# XYLT2 (Xylosyltransferase 2) in Homo sapiens [Q9H1B5]

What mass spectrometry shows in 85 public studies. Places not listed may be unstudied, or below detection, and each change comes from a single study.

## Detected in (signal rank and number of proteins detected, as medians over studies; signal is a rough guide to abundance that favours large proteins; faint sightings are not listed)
blood platelets; #1600 of 3700 (2 studies, 1300 to 2000)
platelets; #1600 of 3500 (4 studies, 1400 to 2400)
urine; #1300 of 2000 (1 study)
iPSC-derived endothelial cells; #3400 of 6700 (1 study)
MCF7 cells; #3800 of 8000 (3 studies, 3600 to 6100)
cholangiocytes; #3800 of 7500 (1 study)
T47D cells; #3100 of 4800 (1 study)
BT-474 cells; #3900 of 7300 (2 studies, 2800 to 5000)
LNCaP cells; #4300 of 8800 (1 study)
N/TERT-1 keratinocytes; #3800 of 6900 (1 study)
head and neck squamous cell carcinoma tumor; #4400 of 9200 (1 study)
D283 Med cells; #4500 of 9600 (1 study)
HEK293T cells; #3900 of 7100 (2 studies, 2600 to 5300)
CD4+ T cells; #4100 of 7700 (1 study)
MCF7 and T47D cells; #4100 of 7400 (1 study)
PEO1 cells; #3800 of 6300 (1 study)
IMR-90 cells; #4200 of 7500 (1 study)
KYSE-270 cells; #4400 of 8300 (1 study)
OVCAR-3 cells; #4500 of 8700 (2 studies, 2900 to 6100)
OV231 cells; #4100 of 7200 (1 study)
embryonic stem cells; #3800 of 6000 (2 studies, 3400 to 4200)
placenta barrier model; #4400 of 7000 (1 study)
SUM159PT cells; #4200 of 6400 (1 study)
choroid plexus organoids; #4200 of 6300 (1 study)
HT-29 cells; #4600 of 7500 (1 study)
embryoid bodies; #5200 of 9500 (1 study)
HUVEC; #4200 of 6000 (1 study)
peripheral blood mononuclear cells; #4500 of 6600 (1 study)
VCaP cells; #4600 of 7100 (1 study)
Huh7 cells (Homo sapiens with MERS coronavirus); #4600 of 6900 (1 study)
NCI-H660 cells; #5400 of 9500 (1 study)
HT-1080 cells; #5200 of 8500 (2 studies, 4600 to 5700)
MIA PaCa-2 cells; #5200 of 8600 (1 study)
iPSC-derived cardiomyocytes; #5900 of 11000 (1 study)
H441 cells; #5000 of 7600 (1 study)
valve interstitial cells; #5000 of 7600 (1 study)
mesenchymal stem cells; #4700 of 6800 (1 study)
HepG2 cells; #5300 of 8500 (3 studies, 5100 to 6200)
iPSC-derived macrophages; #5500 of 9100 (1 study)
induced pluripotent stem cells; #5100 of 8000 (5 studies, 4500 to 5300)
PC-3 cells; #5500 of 9000 (1 study)
ARPE-19 cells; #5300 of 8300 (1 study)
T-REx-293 cells; #5500 of 8900 (1 study)
HEK293 cells; #5400 of 8100 (1 study)
aortic endothelial cells; #5800 of 8600 (1 study)
liver endothelial cells; #5800 of 8400 (1 study)
trophectoderm-like cells; #6000 of 8600 (1 study)
1321N1 cells; #6700 of 11000 (1 study)
kidney tubular epithelial cells; #6200 of 9200 (1 study)
LS180 cells; #7200 of 11000 (1 study)

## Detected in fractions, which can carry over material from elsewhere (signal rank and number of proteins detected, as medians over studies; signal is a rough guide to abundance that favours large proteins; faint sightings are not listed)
PANC-1 cells, culture medium; #160 of 1200 (1 study)
HEK293 cells, culture medium; #160 of 1300 (1 study)
MIA PaCa-2 cells, culture medium; #170 of 1100 (1 study)
MCF-7 cells, extracellular vesicles; #340 of 2000 (1 study)
A549 cells, early endosomes (Homo sapiens with Influenza A virus); #1300 of 7400 (1 study)
LS1034 cells, culture medium; #1300 of 5700 (1 study)
ASC52telo cells, extracellular vesicles; #1100 of 3700 (1 study)
SW480 cells, culture medium; #1400 of 5100 (1 study)

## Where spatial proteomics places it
Golgi apparatus, including endosome and lysosome; HCC827 cells, MCF7 cells, NCI-H322 cells
golgi apparatus; liver, HEK293 cells, SGBS adipocytes

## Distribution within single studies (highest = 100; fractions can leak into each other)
HCC1419 cells 100, T47D cells 45, MCF7 cells 37, MDA-MB-157 cells 34, down to HCC38 cells 29
ALL-PO cells 100, MHH-CALL-3 cells 87, RPMI-8402 cells 79, COG-LL-356h cells 77, down to COG-LL-402h cells 39

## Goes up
term vs second trimester gestation [extracellular vesicles isolated from human amniotic fluid]: 2.9× (n=6)
TGFB1 (10 ng/mL, 48 h) vs untreated [human HCCLM3 hepatocellular carcinoma cells]: 1.7× (n=3)
venetoclax-azacitidine resistant subline vs parental [human HL-60 acute myeloid leukemia cells]: 2.5× (n=4)
LYN knockout vs wild type [secreted proteins in serum-free conditioned medium of human HS-5 bone marrow stromal cells]: quantified only in LYN KO (n=3)
day 4 of differentiation vs day 0 iPSCs [human Ff-I01 iPSCs differentiated into hepatocyte-like cells in 2D culture]: 2.5× (n=2)
day 7 of differentiation vs day 0 iPSCs [human Ff-I01 iPSCs differentiated into hepatocyte-like cells in 2D culture]: 2.7× (n=3)
day 9 of differentiation vs day 0 iPSCs [human Ff-I01 iPSCs differentiated into hepatocyte-like cells in 2D culture]: 2.2× (n=3)
day 11 of differentiation vs day 0 iPSCs [human Ff-I01 iPSCs differentiated into hepatocyte-like cells in 2D culture]: 2.4× (n=3); this study has 3 more such comparisons
compound T (48 h) vs DMSO [human LNCaP cells]: 1.8× (n=3)
palbociclib (7 days) vs DMSO, in serum-containing medium [human MDA-MB-231 breast cancer cells]: 1.4× (n=2)
palbociclib (7 days) vs DMSO, serum-free medium for the last 24 h [human MDA-MB-231 breast cancer cells]: 1.4× (n=3)
SETDB1 knockdown vs control siRNA, both with TGFb1 [conditioned medium of immortalized Duchenne muscular dystrophy human myotubes]: quantified only in siSETDB1 + TGFb (n=3)
PC3 prostate cancer cells vs benign RWPE-1 cells, both in MEM [human PC3 prostate cancer cells vs human RWPE-1 benign prostate epithelial cells]: 2× (n=3)
IL-1β priming vs unprimed [conditioned medium of placenta-derived mesenchymal stromal cells from human donors]: 1.6× (n=3)
EZH2 inhibitor vs DMSO [human SU-DHL-6 diffuse large B cell lymphoma cells]: 2.1× (n=4)
DOT1L inhibitor plus EZH2 inhibitor vs DMSO [human SU-DHL-6 diffuse large B cell lymphoma cells]: 1.9× (n=4)

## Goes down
22Rv1 prostate cancer cells vs benign RWPE-1 cells, both in MEM [human 22Rv1 prostate cancer cells vs human RWPE-1 benign prostate epithelial cells]: quantified only in RWPE-1 MEM (n=3)
ITM2B knockdown vs control [migrasomes purified from human 786-O renal carcinoma cells]: 1.6× (n=3)
CB039 (24 h) vs DMSO [human HCT-116 colon cancer cells]: 1.6× (n=4)
hypoxia (1% O2, 1 week) vs normoxia (21% O2) [human HEK293 wild-type cells]: 2.2× (n=3)
day 1 vs day 0 of neuronal differentiation [H9 human embryonic stem cells differentiating into induced neurons by NGN2 induction]: 1.6× (n=2)
day 2 vs day 0 of neuronal differentiation [H9 human embryonic stem cells differentiating into induced neurons by NGN2 induction]: 1.7× (n=2)
day 4 vs day 0 of neuronal differentiation [H9 human embryonic stem cells differentiating into induced neurons by NGN2 induction]: 1.9× (n=2)
day 6 vs day 0 of neuronal differentiation [H9 human embryonic stem cells differentiating into induced neurons by NGN2 induction]: 2.3× (n=2); this study has 3 more such comparisons
day 7 of neuronal induction vs undifferentiated iPSCs [human iPSC-derived cells carrying doxycycline-inducible NGN2, cultured feeder-free]: 4.8× (n=3)
day 14 of neuronal induction vs undifferentiated iPSCs [human iPSC-derived cells carrying doxycycline-inducible NGN2, cultured feeder-free]: 2.7× (n=3)
day 3 of neuronal differentiation vs undifferentiated iPSCs [human KOLF2.1J iPSCs differentiated into neurons in culture]: 6.4× (n=5)
day 7 of neuronal differentiation vs undifferentiated iPSCs [human KOLF2.1J iPSCs differentiated into neurons in culture]: quantified only in day 0 (n=5)
day 10 of neuronal differentiation vs undifferentiated iPSCs [human KOLF2.1J iPSCs differentiated into neurons in culture]: quantified only in day 0 (n=5)
day 14 of neuronal differentiation vs undifferentiated iPSCs [human KOLF2.1J iPSCs differentiated into neurons in culture]: quantified only in day 0 (n=5); this study has 2 more such comparisons
erdafitinib-resistant vs parental [human JMSU1 bladder cancer cells]: 1.7× (n=3)
radioresistant OE33R vs parental radiosensitive OE33P [human OE33 oesophageal adenocarcinoma cells]: 1.8× (n=4)
wheldone (1 µM, 24 h) vs DMSO [human OV231 ovarian cancer cells]: 1.6× (n=3)
STAU1 knockdown vs control [human RD embryonal rhabdomyosarcoma cells]: 1.5× (n=3)

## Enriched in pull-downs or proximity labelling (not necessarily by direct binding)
RHBDL4 Dap trap vs catalytically dead Ala RHBDL4 [RHBDL4 substrate-trap pull-downs from human cells]: quantified only in Dap trap (n=3)
Ac4GalNAz-labelled pull-down vs vehicle (DMSO) pull-down [streptavidin pull-downs of newly synthesized extracellular matrix proteins from human NCI-H358 lung carcinoma cells grown in decellularized rat lung scaffolds]: quantified only in scaffold Ac4GalNAz (n=3)

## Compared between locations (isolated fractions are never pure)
late vs early endosomes, infected without amphotericin B [Homo sapiens A549 cells]: 4.9× lower (n=3)